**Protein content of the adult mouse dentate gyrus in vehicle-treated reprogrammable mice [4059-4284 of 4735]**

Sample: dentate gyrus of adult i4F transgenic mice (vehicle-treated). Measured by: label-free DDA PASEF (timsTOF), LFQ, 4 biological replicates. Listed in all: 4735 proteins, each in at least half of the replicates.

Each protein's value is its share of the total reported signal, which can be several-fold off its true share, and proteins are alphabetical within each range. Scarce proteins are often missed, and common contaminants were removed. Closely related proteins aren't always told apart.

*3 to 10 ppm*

| gene name | accession | protein |
| --- | --- | --- |
| 1810009A15Rik | Q9D937 | Uncharacterized protein C11orf98 homolog |
| Aagab | Q8R2R3 | Alpha- and gamma-adaptin-binding protein p34 |
| Aamp | Q3TJ22 | Angio-associated migratory cell protein |
| Abcb9 | Q9JJ59 | ABC-type oligopeptide transporter ABCB9 |
| Actl6a | Q9Z2N8 | Actin-like protein 6A |
| Alcam | Q61490 | CD166 antigen |
| Ap4b1 | Q9WV76 | AP-4 complex subunit beta-1 |
| Aplp2 | Q06335 | Amyloid beta precursor like protein 2 |
| Arfgap3 | Q9D8S3 | ADP-ribosylation factor GTPase-activating protein 3 |
| Arhgap33 | Q80YF9 | Rho GTPase-activating protein 33 |
| Arl6ip1 | Q9JKW0 | ADP-ribosylation factor-like protein 6-interacting protein 1 |
| Arsb | P50429 | Arylsulfatase B |
| Atg13 | Q91YI1 | Autophagy-related protein 13 |
| Atp6ap1 | Q9R1Q9 | V-type proton ATPase subunit S1 |
| Bccip | Q9CWI3 | BRCA2 and CDKN1A-interacting protein |
| Bin2 | D3Z6Q9 | Bridging integrator 2 |
| Brap | Q99MP8 | BRCA1-associated protein |
| Brat1 | Q8C3R1 | Integrator complex assembly factor BRAT1 |
| Cacna2d2 | Q6PHS9 | Voltage-dependent calcium channel subunit alpha-2/delta-2 |
| Cacng7 | P62956 | Voltage-dependent calcium channel gamma-7 subunit |
| Ccm2 | Q8K2Y9 | Cerebral cavernous malformations protein 2 homolog |
| Cdc37l1 | Q9CZP7 | Hsp90 co-chaperone Cdc37-like 1 |
| Cdc73 | Q8JZM7 | Parafibromin |
| Chtop | Q9CY57 | Chromatin target of PRMT1 protein |
| Clcn4 | Q61418 | H(+)/Cl(-) exchange transporter 4 |
| Cnnm2 | Q3TWN3 | Metal transporter CNNM2 |
| Cnnm3 | Q32NY4 | Metal transporter CNNM3 |
| Cnot9 | Q9JKY0 | CCR4-NOT transcription complex subunit 9 |
| Cnst | Q8CBC4 | Consortin |
| Colgalt1 | Q8K297 | Procollagen galactosyltransferase 1 |
| Coq4 | Q8BGB8 | Ubiquinone biosynthesis protein COQ4 homolog, mitochondrial |
| Cryab | P23927 | Alpha-crystallin B chain |
| Csf1r | P09581 | Macrophage colony-stimulating factor 1 receptor |
| Cul4b | A2A432 | Cullin-4B |
| Cyp51a1 | Q8K0C4 | Lanosterol 14-alpha demethylase |
| Dcxr | Q91X52 | L-xylulose reductase |
| Ddc | O88533 | Aromatic-L-amino-acid decarboxylase |
| Ddrgk1 | Q80WW9 | DDRGK domain-containing protein 1 |
| Dennd11 | Q3UHG7 | DENN domain-containing protein 11 |
| Dennd5a | Q6PAL8 | DENN domain-containing protein 5A |
| Derpc | P0CG14 | Decreased expression in renal and prostate cancer protein |
| Dglucy | Q8BH86 | D-glutamate cyclase, mitochondrial |
| Dido1 | Q8C9B9 | Death-inducer obliterator 1 |
| Dis3 | Q9CSH3 | Exosome complex exonuclease RRP44 |
| Dkk3 | Q9QUN9 | Dickkopf-related protein 3 |
| Dmac2l | Q9CRA7 | ATP synthase subunit s, mitochondrial |
| Dnajb12 | Q9QYI4 | DnaJ homolog subfamily B member 12 |
| Dnajb6/Dnajb7 | O54946 | DnaJ homolog subfamily B member 6 |
| Dnajc2 | P54103 | DnaJ homolog subfamily C member 2 |
| Dnajc7 | Q9QYI3 | DnaJ homolog subfamily C member 7 |
| Doc2a | Q7TNF0 | Double C2-like domain-containing protein alpha |
| Dock11 | A2AF47 | Dedicator of cytokinesis protein 11 |
| Dpm1 | O70152 | Dolichol-phosphate mannosyltransferase subunit 1 |
| Dpy19l3 | Q71B07 | Protein C-mannosyl-transferase DPY19L3 |
| Dyrk1b | Q9Z188 | Dual specificity tyrosine-phosphorylation-regulated kinase 1B |
| Eif2b1 | Q99LC8 | Translation initiation factor eIF2B subunit alpha |
| Elac1 | Q8VEB6 | Zinc phosphodiesterase ELAC protein 1 |
| Elac2 | Q80Y81 | Zinc phosphodiesterase ELAC protein 2 |
| Emc7 | Q9EP72 | Endoplasmic reticulum membrane protein complex subunit 7 |
| Eml1 | Q05BC3 | Echinoderm microtubule-associated protein-like 1 |
| Eml2 | Q7TNG5 | Echinoderm microtubule-associated protein-like 2 |
| Enpp1 | P06802 | Ectonucleotide pyrophosphatase/phosphodiesterase family member 1 |
| Epha3 | P29319 | Ephrin type-A receptor 3 |
| Exosc3 | Q7TQK4 | Exosome complex component RRP40 |
| Exosc8 | Q9D753 | Exosome complex component RRP43 |
| Fah | P35505 | Fumarylacetoacetase |
| Faim | Q9WUD8 | Fas apoptotic inhibitory molecule 1 |
| Fam117b | Q3U3E2 | Protein FAM117B |
| Fam120b | Q6RI63 | Constitutive coactivator of peroxisome proliferator-activated receptor gamma |
| Fam13c | Q9DBR2 | Protein FAM13C |
| Fam91a1 | Q3UVG3 | Protein FAM91A1 |
| Fbxo22 | Q78JE5 | F-box only protein 22 |
| Fbxw11/Btrc | Q5SRY7 | F-box/WD repeat-containing protein 11 |
| Fgd4 | Q91ZT5 | FYVE, RhoGEF and PH domain-containing protein 4 |
| Fibp | Q9JI19 | Acidic fibroblast growth factor intracellular-binding protein |
| Fkbp15 | Q6P9Q6 | FK506-binding protein 15 |
| Fndc3a | Q8BX90 | Fibronectin type-III domain-containing protein 3A |
| Fnip2 | Q80TD3 | Folliculin-interacting protein 2 |
| Foxo3 | Q9WVH4 | Forkhead box protein O3 |
| Frmpd4 | A2AFR3 | FERM and PDZ domain-containing protein 4 |
| Fth1 | P09528 | Ferritin heavy chain |
| Glcci1 | Q8K3I9 | Glucocorticoid-induced transcript 1 protein |
| Gpsm1 | Q6IR34 | G-protein-signaling modulator 1 |
| Grik3 | B1AS29 | Glutamate receptor ionotropic, kainate 3 |
| Gse1 | Q3U3C9 | Genetic suppressor element 1 |
| Gstt3 | Q99L20 | Glutathione S-transferase theta-3 |
| Gtpbp8 | Q9CY28 | GTP-binding protein 8 |
| Hk2 | O08528 | Hexokinase-2 |
| Hscb | Q8K3A0 | Iron-sulfur cluster co-chaperone protein HscB |
| Hsd17b7 | O88736 | 3-keto-steroid reductase/17-beta-hydroxysteroid dehydrogenase 7 |
| Hypk | Q9CR41 | Huntingtin-interacting protein K |
| Ifit3 | Q64345 | Interferon-induced protein with tetratricopeptide repeats 3 |
| Ift122 | Q6NWV3 | Intraflagellar transport protein 122 homolog |
| Ift140 | E9PY46 | Intraflagellar transport protein 140 homolog |
| Ikbkb | O88351 | Inhibitor of nuclear factor kappa-B kinase subunit beta |
| Inpp4b | Q6P1Y8 | Type II inositol 3,4-bisphosphate 4-phosphatase |
| Insr | P15208 | Insulin receptor |
| Ip6k1 | Q6PD10 | Inositol hexakisphosphate kinase 1 |
| Itga7 | Q61738 | Integrin alpha-7 |
| Kif21b | Q9QXL1 | Kinesin-like protein KIF21B |
| Klhl3 | E0CZ16 | Kelch-like protein 3 |
| Larp4b | Q6A0A2 | La-related protein 4B |
| Larp7 | Q05CL8 | La-related protein 7 |
| Lims1 | Q99JW4 | LIM and senescent cell antigen-like-containing domain protein 1 |
| Lmtk2 | Q3TYD6 | Serine/threonine-protein kinase LMTK2 |
| Lrch1 | P62046 | Leucine-rich repeat and calponin homology domain-containing protein 1 |
| Lrp11 | Q8CB67 | Low-density lipoprotein receptor-related protein 11 |
| Lrrtm2 | Q8BGA3 | Leucine-rich repeat transmembrane neuronal protein 2 |
| Lzts3 | A2AHG0 | Leucine zipper putative tumor suppressor 3 |
| Magee1 | Q6PCZ4 | Melanoma-associated antigen E1 |
| Magoh/Magohb | P61327 | Protein mago nashi homolog |
| Mapk8ip1 | Q9WVI9 | C-Jun-amino-terminal kinase-interacting protein 1 |
| Mast4 | Q811L6 | Microtubule-associated serine/threonine-protein kinase 4 |
| Mbnl1 | Q9JKP5 | Muscleblind-like protein 1 |
| Mettl3 | Q8C3P7 | N(6)-adenosine-methyltransferase catalytic subunit METTL3 |
| Mnat1 | P51949 | CDK-activating kinase assembly factor MAT1 |
| Mrpl28 | Q9D1B9 | Large ribosomal subunit protein bL28m |
| Mrpl44 | Q9CY73 | Large ribosomal subunit protein mL44 |
| Mrpl51 | Q9CPY1 | Large ribosomal subunit protein mL51 |
| Mtap | Q9CQ65 | S-methyl-5'-thioadenosine phosphorylase |
| Mtpap | Q9D0D3 | Poly(A) RNA polymerase, mitochondrial |
| Ncor2 | Q9WU42 | Nuclear receptor corepressor 2 |
| Niban2 | Q8R1F1 | Protein Niban 2 |
| Nid1 | P10493 | Nidogen-1 |
| Nme2 | Q01768 | Nucleoside diphosphate kinase B |
| Nqo2 | Q9JI75 | Ribosyldihydronicotinamide dehydrogenase [quinone] |
| Nr2c2 | P49117 | Nuclear receptor subfamily 2 group C member 2 |
| Nup50 | Q9JIH2 | Nuclear pore complex protein Nup50 |
| Odr4 | Q4PJX1 | Protein odr-4 homolog |
| Orai2 | Q8BH10 | Protein orai-2 |
| Pacs2 | Q3V3Q7 | Phosphofurin acidic cluster sorting protein 2 |
| Pald1 | P70261 | Paladin |
| Pcdhac2 | Q91Y09 | Protocadherin alpha C2 |
| Pde8b | E9Q4S1 | High affinity cAMP-specific and IBMX-insensitive 3',5'-cyclic phosphodiesterase 8B |
| Pdgfrb | P05622 | Platelet-derived growth factor receptor beta |
| Pdlim3 | O70209 | PDZ and LIM domain protein 3 |
| Phka2 | Q8BWJ3 | Phosphorylase b kinase regulatory subunit alpha, liver isoform |
| Phlpp1 | Q8CHE4 | PH domain leucine-rich repeat-containing protein phosphatase 1 |
| Phospho1 | Q8R2H9 | Phosphoethanolamine/phosphocholine phosphatase |
| Pik3c2a | Q61194 | Phosphatidylinositol 4-phosphate 3-kinase C2 domain-containing subunit alpha |
| Pls1 | Q3V0K9 | Plastin-1 |
| Pnck | Q9QYK9 | Calcium/calmodulin-dependent protein kinase type 1B |
| Pnpo | Q91XF0 | Pyridoxine-5'-phosphate oxidase |
| Poglut1 | Q8BYB9 | Protein O-glucosyltransferase 1 |
| Polr2h | Q923G2 | DNA-directed RNA polymerases I, II, and III subunit RPABC3 |
| Ppp1r16a | Q923M0 | Protein phosphatase 1 regulatory subunit 16A |
| Ppp6c | Q9CQR6 | Serine/threonine-protein phosphatase 6 catalytic subunit |
| Prkab2 | Q6PAM0 | 5'-AMP-activated protein kinase subunit beta-2 |
| Prkg1 | P0C605 | cGMP-dependent protein kinase 1 |
| Psmb6 | Q60692 | Proteasome subunit beta type-6 |
| Ptbp3 | Q8BHD7 | Polypyrimidine tract-binding protein 3 |
| Ptpn6 | P29351 | Tyrosine-protein phosphatase non-receptor type 6 |
| Pus7 | Q91VU7 | Pseudouridylate synthase 7 homolog |
| Pxn | Q8VI36 | Paxillin |
| R3hdm2 | Q80TM6 | R3H domain-containing protein 2 |
| Rab2b | P59279 | Ras-related protein Rab-2B |
| Rabep2 | Q91WG2 | Rab GTPase-binding effector protein 2 |
| Rad21 | Q61550 | Double-strand-break repair protein rad21 homolog |
| Ranbp10 | Q6VN19 | Ran-binding protein 10 |
| Reep1 | Q8BGH4 | Receptor expression-enhancing protein 1 |
| Rnf14 | Q9JI90 | E3 ubiquitin-protein ligase RNF14 |
| Robo1 | O89026 | Roundabout homolog 1 |
| Rps6ka3/Rps6ka1 | P18654 | Ribosomal protein S6 kinase alpha-3 |
| Rrs1 | Q9CYH6 | Ribosome biogenesis regulatory protein homolog |
| Sdk2 | Q6V4S5 | Protein sidekick-2 |
| Sec23b | Q9D662 | Protein transport protein Sec23B |
| Sec24d | Q6NXL1 | SEC24 homolog D, COPII coat complex component |
| Sec63 | Q8VHE0 | Translocation protein SEC63 homolog |
| Serpinc1 | P32261 | Antithrombin-III |
| Serpini1 | O35684 | Neuroserpin |
| Sgsm3 | Q8VCZ6 | Small G protein signaling modulator 3 |
| Sh3pxd2a | O89032 | SH3 and PX domain-containing protein 2A |
| Sh3rf1 | Q69ZI1 | E3 ubiquitin-protein ligase SH3RF1 |
| Slc25a15 | Q9WVD5 | Mitochondrial ornithine transporter 1 |
| Slc25a35 | Q5SWT3 | Solute carrier family 25 member 35 |
| Slc25a44 | Q8BGF9 | Solute carrier family 25 member 44 |
| Slc39a12 | Q5FWH7 | Zinc transporter ZIP12 |
| Slc48a1 | Q9D8M3 | Heme transporter HRG1 |
| Slc5a3 | Q9JKZ2 | Sodium/myo-inositol cotransporter |
| Smg8 | Q8VE18 | Nonsense-mediated mRNA decay factor SMG8 |
| Smyd5 | Q3TYX3 | Protein-lysine N-trimethyltransferase SMYD5 |
| Snrnp70 | Q62376 | U1 small nuclear ribonucleoprotein 70 kDa |
| Son | Q9QX47 | Protein SON |
| Sos1 | Q62245 | Son of sevenless homolog 1 |
| Spag7 | Q7TNE3 | Sperm-associated antigen 7 |
| Specc1l | Q2KN98 | Cytospin-A |
| Spock2 | Q9ER58 | Testican-2 |
| Sptlc2 | P97363 | Serine palmitoyltransferase 2 |
| Srsf3 | P84104 | Serine/arginine-rich splicing factor 3 |
| Ssh2 | Q5SW75 | Protein phosphatase Slingshot homolog 2 |
| Stambp | Q9CQ26 | STAM-binding protein |
| Stard3 | Q61542 | StAR-related lipid transfer protein 3 |
| Steap3 | Q8CI59 | Metalloreductase STEAP3 |
| Stom | P54116 | Stomatin |
| Stx16 | Q8BVI5 | Syntaxin-16 |
| Sympk | Q80X82 | Symplekin |
| Szt2 | A2A9C3 | KICSTOR complex protein SZT2 |
| Tbc1d20 | Q9D9I4 | TBC1 domain family member 20 |
| Tbc1d22b | Q80VE5 | TBC1 domain family, member 22B |
| Tbce | Q8CIV8 | Tubulin-specific chaperone E |
| Tcf4 | Q60722 | Transcription factor 4 |
| Tdrd7 | Q8K1H1 | Tudor domain-containing protein 7 |
| Tesc | Q9JKL5 | Calcineurin B homologous protein 3 |
| Thyn1 | Q91YJ3 | Thymocyte nuclear protein 1 |
| Tkfc | Q8VC30 | Triokinase/FMN cyclase |
| Tle5 | P63002 | TLE family member 5 |
| Tmem100 | Q9CQG9 | Transmembrane protein 100 |
| Tmem229a | B9EJI9 | Transmembrane protein 229A |
| Tmem43 | Q9DBS1 | Transmembrane protein 43 |
| Tnip1 | Q9WUU8 | TNFAIP3-interacting protein 1 |
| Top3b | Q9Z321 | DNA topoisomerase 3-beta-1 |
| Tor1aip2 | Q9ER81 | Torsin-1A-interacting protein 2, isoform IFRG15 |
| Traf3 | Q60803 | TNF receptor-associated factor 3 |
| Trmt2a | Q8BNV1 | tRNA (uracil-5-)-methyltransferase homolog A |
| Unkl | Q5FWH2 | Putative E3 ubiquitin-protein ligase UNKL |
| Vcpkmt | Q8C436 | Protein N-lysine methyltransferase METTL21D |
| Vezt | Q3ZK22 | Vezatin |
| Wdcp | Q6NV72 | WD repeat and coiled-coil-containing protein |
| Wdfy1 | E9Q4P1 | WD repeat and FYVE domain-containing protein 1 |
| Xiap | Q60989 | E3 ubiquitin-protein ligase XIAP |
| Zc2hc1a | Q8BJH1 | Zinc finger C2HC domain-containing protein 1A |
| Zdhhc17 | Q80TN5 | Palmitoyltransferase ZDHHC17 |
| Zhx2 | Q8C0C0 | Zinc fingers and homeoboxes protein 2 |
| Znf428 | Q8C1M2 | Zinc finger protein 428 |
| Znf622 | Q91VY9 | Cytoplasmic 60S subunit biogenesis factor ZNF622 |
| Znfx1 | Q8R151 | NFX1-type zinc finger-containing protein 1 |